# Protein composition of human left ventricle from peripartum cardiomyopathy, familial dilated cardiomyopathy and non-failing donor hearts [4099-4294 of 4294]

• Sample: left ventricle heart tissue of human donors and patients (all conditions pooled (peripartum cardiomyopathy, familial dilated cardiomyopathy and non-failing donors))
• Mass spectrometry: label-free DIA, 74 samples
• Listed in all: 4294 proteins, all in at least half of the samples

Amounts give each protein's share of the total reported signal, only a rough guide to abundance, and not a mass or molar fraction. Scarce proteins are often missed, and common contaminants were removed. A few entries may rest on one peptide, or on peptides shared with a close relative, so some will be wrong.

| gene | name | share (ppm) | detected in |
| --- | --- | --- | --- |
| MTMR9 | Myotubularin-related protein 9 | 0.75 | 69/74 |
| C1QTNF9 | Complement C1q and tumor necrosis factor-related protein 9A | 0.75 | 42/74 |
| STARD13 | StAR-related lipid transfer protein 13 | 0.75 | 61/74 |
| CD99L2 | CD99 antigen-like protein 2 | 0.74 | 47/74 |
| TPCN1 | Two pore channel protein 1 | 0.74 | 67/74 |
| PCID2 | PCI domain-containing protein 2 | 0.73 | 74/74 |
| DKC1 | H/ACA ribonucleoprotein complex subunit DKC1 | 0.73 | 54/74 |
| FRYL | Protein furry homolog-like | 0.73 | 60/74 |
| SRP68 | Signal recognition particle subunit SRP68 | 0.73 | 59/74 |
| HBM | Hemoglobin subunit mu | 0.73 | 63/74 |
| PSMG4 | Proteasome assembly chaperone 4 | 0.72 | 61/74 |
| IKBKE | Inhibitor of nuclear factor kappa-B kinase subunit epsilon | 0.72 | 60/74 |
| METTL13 | eEF1A lysine and N-terminal methyltransferase | 0.71 | 70/74 |
| LRRC1 | Leucine-rich repeat-containing protein 1 | 0.7 | 71/74 |
| NUP85 | Nuclear pore complex protein Nup85 | 0.7 | 43/74 |
| STAT5B | Signal transducer and activator of transcription 5B | 0.7 | 46/74 |
| HPF1 | Histone PARylation factor 1 | 0.69 | 64/74 |
| IGSF1 | Immunoglobulin superfamily member 1 | 0.69 | 39/74 |
| PDE5A | cGMP-specific 3',5'-cyclic phosphodiesterase | 0.68 | 42/74 |
| SSU72 | RNA polymerase II subunit A C-terminal domain phosphatase SSU72 | 0.68 | 61/74 |
| SCN5A | Sodium channel protein type 5 subunit alpha | 0.68 | 69/74 |
| LARP1B | La-related protein 1B | 0.68 | 72/74 |
| KLHL31 | Kelch-like protein 31 | 0.68 | 55/74 |
| TPK1 | Thiamine pyrophosphokinase 1 | 0.68 | 56/74 |
| ATG5 | Autophagy protein 5 | 0.67 | 58/74 |
| CPEB2/CPEB3 | Cytoplasmic polyadenylation element-binding protein 2 | 0.67 | 67/74 |
| PLAT | Tissue-type plasminogen activator | 0.66 | 45/74 |
| ARHGEF1 | Rho guanine nucleotide exchange factor 1 | 0.66 | 68/74 |
| USP11/USP4 | Ubiquitin carboxyl-terminal hydrolase 11 | 0.66 | 43/74 |
| VASN | Vasorin | 0.66 | 45/74 |
| ITGB4 | Integrin beta-4 | 0.66 | 55/74 |
| FMR1 | Fragile X messenger ribonucleoprotein 1 | 0.65 | 74/74 |
| RBM12B | RNA-binding protein 12B | 0.65 | 63/74 |
| MRPL18 | Large ribosomal subunit protein uL18m | 0.65 | 61/74 |
| COBLL1 | Cordon-bleu protein-like 1 | 0.65 | 52/74 |
| UPF2 | Regulator of nonsense transcripts 2 | 0.65 | 70/74 |
| HMGN1 | Non-histone chromosomal protein HMG-14 | 0.65 | 71/74 |
| ARL6IP1 | ADP-ribosylation factor-like protein 6-interacting protein 1 | 0.64 | 52/74 |
| OTULIN | Ubiquitin thioesterase otulin | 0.64 | 51/74 |
| LIPA | Lysosomal acid lipase/cholesteryl ester hydrolase | 0.64 | 47/74 |
| UBR3 | E3 ubiquitin-protein ligase UBR3 | 0.63 | 69/74 |
| HEATR3 | HEAT repeat-containing protein 3 | 0.63 | 73/74 |
| ADAM17 | Disintegrin and metalloproteinase domain-containing protein 17 | 0.63 | 41/74 |
| RBFOX2/RBFOX1 | RNA binding protein fox-1 homolog 2 | 0.63 | 66/74 |
| ARMC8 | Armadillo repeat-containing protein 8 | 0.63 | 57/74 |
| PSMG1 | Proteasome assembly chaperone 1 | 0.62 | 62/74 |
| GALE | UDP-glucose 4-epimerase | 0.62 | 69/74 |
| ZNF574 | Zinc finger protein 574 | 0.62 | 65/74 |
| SLC27A3 | Long-chain fatty acid transport protein 3 | 0.61 | 39/74 |
| PAG1 | Phosphoprotein associated with glycosphingolipid-enriched microdomains 1 | 0.61 | 60/74 |
| RAD21 | Double-strand-break repair protein rad21 homolog | 0.61 | 42/74 |
| IGFBP6 | Insulin-like growth factor-binding protein 6 | 0.61 | 42/74 |
| CSTF2/CSTF2T | Cleavage stimulation factor subunit 2 | 0.61 | 40/74 |
| POFUT2 | GDP-fucose protein O-fucosyltransferase 2 | 0.61 | 61/74 |
| CCDC91 | Coiled-coil domain-containing protein 91 | 0.6 | 57/74 |
| TSPAN14 | Tetraspanin-14 | 0.59 | 62/74 |
| PRORP | Mitochondrial ribonuclease P catalytic subunit | 0.59 | 60/74 |
| CBLB | E3 ubiquitin-protein ligase CBL-B | 0.59 | 68/74 |
| SEMA3D | Semaphorin-3D | 0.59 | 46/74 |
| GNG5 | Guanine nucleotide-binding protein G(I)/G(S)/G(O) subunit gamma-5 | 0.58 | 62/74 |
| TUBB1 | Tubulin beta-1 chain | 0.58 | 64/74 |
| NAA50 | N-alpha-acetyltransferase 50 | 0.58 | 41/74 |
| SPART | Spartin | 0.58 | 64/74 |
| MICAL2 | [F-actin]-monooxygenase MICAL2 | 0.58 | 64/74 |
| LRCH3 | DISP complex protein LRCH3 | 0.57 | 45/74 |
| MBP | Myelin basic protein | 0.57 | 51/74 |
| ABLIM2 | Actin-binding LIM protein 2 | 0.57 | 59/74 |
| DDX21 | Nucleolar RNA helicase 2 | 0.56 | 49/74 |
| CYP20A1 | Cytochrome P450 20A1 | 0.56 | 37/74 |
| SBSPON | Somatomedin-B and thrombospondin type-1 domain-containing protein | 0.56 | 46/74 |
| TRIP11 | Thyroid receptor-interacting protein 11 | 0.55 | 59/74 |
| ODR4 | Protein odr-4 homolog | 0.55 | 46/74 |
| GIT1 | ARF GTPase-activating protein GIT1 | 0.55 | 73/74 |
| SSC5D | Soluble scavenger receptor cysteine-rich domain-containing protein SSC5D | 0.55 | 44/74 |
| NAV1 | Neuron navigator 1 | 0.55 | 74/74 |
| STX18 | Syntaxin-18 | 0.53 | 73/74 |
| PQBP1 | Polyglutamine-binding protein 1 | 0.53 | 73/74 |
| NOTCH3 | Neurogenic locus notch homolog protein 3 | 0.51 | 42/74 |
| PARP4 | Protein mono-ADP-ribosyltransferase PARP4 | 0.51 | 54/74 |
| SYN2 | Synapsin-2 | 0.51 | 64/74 |
| IFIT5 | Interferon-induced protein with tetratricopeptide repeats 5 | 0.51 | 69/74 |
| KIAA2013 | Uncharacterized protein KIAA2013 | 0.51 | 57/74 |
| FBXL8 | F-box/LRR-repeat protein 8 | 0.5 | 69/74 |
| AKAP7 | A-kinase anchor protein 7 isoform gamma | 0.5 | 41/74 |
| SLC4A7 | Sodium bicarbonate cotransporter 3 | 0.5 | 46/74 |
| GAP43 | Neuromodulin | 0.5 | 61/74 |
| NTN4 | Netrin-4 | 0.48 | 61/74 |
| LRRC32 | Transforming growth factor beta activator LRRC32 | 0.48 | 63/74 |
| ERG | Transcriptional regulator ERG | 0.48 | 69/74 |
| SEH1L | Nucleoporin SEH1 | 0.48 | 74/74 |
| ARHGEF37 | Rho guanine nucleotide exchange factor 37 | 0.47 | 71/74 |
| RING1 | E3 ubiquitin-protein ligase RING1 | 0.47 | 67/74 |
| PLCG2 | 1-phosphatidylinositol 4,5-bisphosphate phosphodiesterase gamma-2 | 0.46 | 43/74 |
| TBC1D22A | TBC1 domain family member 22A | 0.46 | 49/74 |
| RCC2 | Protein RCC2 | 0.45 | 65/74 |
| IL33 | Interleukin-33 | 0.45 | 52/74 |
| LSM12 | Protein LSM12 | 0.45 | 63/74 |
| TBL2 | Transducin beta-like protein 2 | 0.44 | 51/74 |
| NUP153 | Nuclear pore complex protein Nup153 | 0.44 | 65/74 |
| RBCK1 | RanBP-type and C3HC4-type zinc finger-containing protein 1 | 0.44 | 49/74 |
| SARM1 | NAD(+) hydrolase SARM1 | 0.43 | 50/74 |
| NUP133 | Nuclear pore complex protein Nup133 | 0.43 | 72/74 |
| EVL | Ena/VASP-like protein | 0.43 | 59/74 |
| NSUN2 | RNA cytosine C(5)-methyltransferase NSUN2 | 0.43 | 60/74 |
| ADCY9 | Adenylate cyclase type 9 | 0.43 | 63/74 |
| TRIP12 | E3 ubiquitin-protein ligase TRIP12 | 0.43 | 46/74 |
| OXR1 | Oxidation resistance protein 1 | 0.42 | 61/74 |
| GPRIN3 | G protein-regulated inducer of neurite outgrowth 3 | 0.42 | 72/74 |
| ABI2 | Abl interactor 2 | 0.41 | 65/74 |
| ZNRF2 | E3 ubiquitin-protein ligase ZNRF2 | 0.41 | 55/74 |
| THOC2 | THO complex subunit 2 | 0.41 | 60/74 |
| KLC2 | Kinesin light chain 2 | 0.4 | 63/74 |
| RNASEL | 2-5A-dependent ribonuclease | 0.4 | 72/74 |
| HBS1L | HBS1-like protein | 0.4 | 73/74 |
| STXBP6 | Syntaxin-binding protein 6 | 0.4 | 63/74 |
| SRR | Serine racemase | 0.39 | 49/74 |
| GGT7 | Glutathione hydrolase 7 | 0.39 | 57/74 |
| ZFAND1 | AN1-type zinc finger protein 1 | 0.39 | 61/74 |
| MICALL1 | MICAL-like protein 1 | 0.39 | 74/74 |
| NCBP1 | Nuclear cap-binding protein subunit 1 | 0.39 | 42/74 |
| PPDPF | Pancreatic progenitor cell differentiation and proliferation factor | 0.39 | 69/74 |
| ADPGK | ADP-dependent glucokinase | 0.39 | 51/74 |
| CWC15 | Spliceosome-associated protein CWC15 homolog | 0.38 | 45/74 |
| LUZP1 | Leucine zipper protein 1 | 0.38 | 41/74 |
| DNAJC2 | DnaJ homolog subfamily C member 2 | 0.38 | 55/74 |
| IGHV2-5 | Immunoglobulin heavy variable 2-5 | 0.37 | 42/74 |
| ATRX | Transcriptional regulator ATRX | 0.37 | 72/74 |
| RALGAPB | Ral GTPase-activating protein subunit beta | 0.36 | 57/74 |
| CCND2 | G1/S-specific cyclin-D2 | 0.36 | 69/74 |
| ADAMTSL3 | ADAMTS-like protein 3 | 0.36 | 65/74 |
| TBC1D5 | TBC1 domain family member 5 | 0.36 | 66/74 |
| POLR2C | DNA-directed RNA polymerase II subunit RPB3 | 0.35 | 54/74 |
| INPP5K | Inositol polyphosphate 5-phosphatase K | 0.34 | 43/74 |
| P3H1 | Prolyl 3-hydroxylase 1 | 0.34 | 44/74 |
| HDDC3 | Guanosine-3',5'-bis(diphosphate) 3'-pyrophosphohydrolase MESH1 | 0.34 | 42/74 |
| CDC73 | Parafibromin | 0.34 | 42/74 |
| CTNND2 | Catenin delta-2 | 0.34 | 67/74 |
| SMNDC1 | Survival of motor neuron-related-splicing factor 30 | 0.32 | 43/74 |
| MYBBP1A | Myb-binding protein 1A | 0.32 | 43/74 |
| BSDC1 | BSD domain-containing protein 1 | 0.31 | 44/74 |
| ASB1 | Ankyrin repeat and SOCS box protein 1 | 0.31 | 72/74 |
| JAGN1 | Protein jagunal homolog 1 | 0.31 | 46/74 |
| ERCC1 | DNA excision repair protein ERCC-1 | 0.3 | 58/74 |
| DOCK1 | Dedicator of cytokinesis protein 1 | 0.3 | 43/74 |
| MLF1 | Myeloid leukemia factor 1 | 0.29 | 52/74 |
| MED29 | Mediator of RNA polymerase II transcription subunit 29 | 0.29 | 66/74 |
| SGF29 | SAGA-associated factor 29 | 0.28 | 47/74 |
| DHRSX | Polyprenol dehydrogenase | 0.28 | 54/74 |
| IPO9 | Importin-9 | 0.28 | 52/74 |
| CETN2 | Centrin-2 | 0.28 | 40/74 |
| LEMD3 | Inner nuclear membrane protein Man1 | 0.28 | 59/74 |
| RBM20 | RNA-binding protein 20 | 0.28 | 46/74 |
| TSPYL5 | Testis-specific Y-encoded-like protein 5 | 0.27 | 52/74 |
| ESRRB | Steroid hormone receptor ERR2 | 0.27 | 67/74 |
| DEPTOR | DEP domain-containing mTOR-interacting protein | 0.26 | 73/74 |
| CCDC8 | Coiled-coil domain-containing protein 8 | 0.26 | 57/74 |
| TBC1D10B | TBC1 domain family member 10B | 0.26 | 37/74 |
| FADS3 | Fatty acid desaturase 3 | 0.26 | 50/74 |
| ATP11A | Phospholipid-transporting ATPase IH | 0.25 | 70/74 |
| VPS50 | Syndetin | 0.25 | 52/74 |
| HTRA3 | Serine protease HTRA3 | 0.25 | 61/74 |
| VPS41 | Vacuolar protein sorting-associated protein 41 homolog | 0.25 | 54/74 |
| PRP4K | Serine/threonine-protein kinase PRP4 homolog | 0.24 | 61/74 |
| ANKMY2 | Ankyrin repeat and MYND domain-containing protein 2 | 0.23 | 41/74 |
| ARHGAP25 | Rho GTPase-activating protein 25 | 0.23 | 44/74 |
| SLC20A2 | Sodium-dependent phosphate transporter 2 | 0.23 | 55/74 |
| IPO11 | Importin-11 | 0.22 | 49/74 |
| SEC24A | Protein transport protein Sec24A | 0.21 | 73/74 |
| GOSR1 | Golgi SNAP receptor complex member 1 | 0.21 | 47/74 |
| ADAM15 | Disintegrin and metalloproteinase domain-containing protein 15 | 0.2 | 50/74 |
| FAS | Tumor necrosis factor receptor superfamily member 6 | 0.2 | 37/74 |
| CPD | Carboxypeptidase D | 0.19 | 71/74 |
| ASB2 | Ankyrin repeat and SOCS box protein 2 | 0.18 | 39/74 |
| SPATA22 | Spermatogenesis-associated protein 22 | 0.18 | 49/74 |
| ABCC1 | Multidrug resistance-associated protein 1 | 0.18 | 64/74 |
| TSC1 | Hamartin | 0.18 | 73/74 |
| TMEM59 | Transmembrane protein 59 | 0.17 | 42/74 |
| CYP27A1 | Sterol 26-hydroxylase, mitochondrial | 0.17 | 37/74 |
| HGFAC | Hepatocyte growth factor activator serine protease | 0.17 | 55/74 |
| CORO7 | Coronin-7 | 0.15 | 37/74 |
| SPRYD7 | SPRY domain-containing protein 7 | 0.14 | 54/74 |
| RSL1D1 | Ribosomal L1 domain-containing protein 1 | 0.14 | 51/74 |
| PTPN9 | Tyrosine-protein phosphatase non-receptor type 9 | 0.13 | 49/74 |
| FAM110B | Protein FAM110B | 0.13 | 40/74 |
| IRF2BP2 | Interferon regulatory factor 2-binding protein 2 | 0.13 | 47/74 |
| MANBAL | Protein MANBAL | 0.11 | 43/74 |
| CFAP20 | Cilia- and flagella-associated protein 20 | 0.11 | 47/74 |
| ZC3HAV1L | Zinc finger CCCH-type antiviral protein 1-like | 0.11 | 43/74 |
| IRAK1 | Interleukin-1 receptor-associated kinase 1 | 0.11 | 68/74 |
| RICTOR | Rapamycin-insensitive companion of mTOR | 0.1 | 41/74 |
| IRF3 | Interferon regulatory factor 3 | 0.1 | 64/74 |
| RARS2 | Probable arginine--tRNA ligase, mitochondrial | 0.092 | 37/74 |
| MAN1B1 | Endoplasmic reticulum mannosyl-oligosaccharide 1,2-alpha-mannosidase | 0.089 | 63/74 |
| SIN3A | Paired amphipathic helix protein Sin3a | 0.075 | 55/74 |
| UTP14C/UTP14A | U3 small nucleolar RNA-associated protein 14 homolog C | 0.065 | 39/74 |
| MBOAT7 | Membrane-bound acylglycerophosphatidylinositol O-acyltransferase MBOAT7 | 0.049 | 44/74 |